Val-Asp-Pro-Val-Asn-Phe

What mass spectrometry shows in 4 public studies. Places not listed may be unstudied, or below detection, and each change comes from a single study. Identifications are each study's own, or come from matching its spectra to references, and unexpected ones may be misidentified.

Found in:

- infected red blood cells (Plasmodium falciparum with Homo sapiens) [3 studies]
- infected red blood cells (Plasmodium falciparum) [1 study]

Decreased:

- P. falciparum 3D7-infected human erythrocyte cultures; indolmycin vs untreated, 68 h after drug administration (second cycle, 24 hpi): 1.7x (n=3)
- P. falciparum 3D7-infected human erythrocyte cultures; indolmycin vs untreated, 78 h after drug administration (second cycle, 34 hpi): 4.9x (n=3)
- P. falciparum 3D7-infected human erythrocyte cultures; indolmycin vs untreated, 88 h after drug administration (second cycle, 44 hpi): 5.7x (n=3)
- purified 3D7 Plasmodium falciparum-infected human red blood cells; halofuginone (10x IC50, 2.5 h) vs no drug: 2.4x (n=3)
- purified 3D7 Plasmodium falciparum-infected human red blood cells; MMV1081413 (10x IC50, 2.5 h) vs no drug: 2.5x (n=3)
- purified 3D7 Plasmodium falciparum-infected human red blood cells; MMV1578884 (10x IC50, 2.5 h) vs no drug: 5.6x (n=3)
- MACS-purified trophozoite-stage Plasmodium falciparum 3D7 infected red blood cells; ZY19489 (10x IC50, 2.5 h) vs no drug: 7.8x (n=3)
- MACS-purified trophozoite-stage Plasmodium falciparum Dd2 infected red blood cells; ZY19489 (10x IC50, 2.5 h) vs no drug: 5.2x (n=3)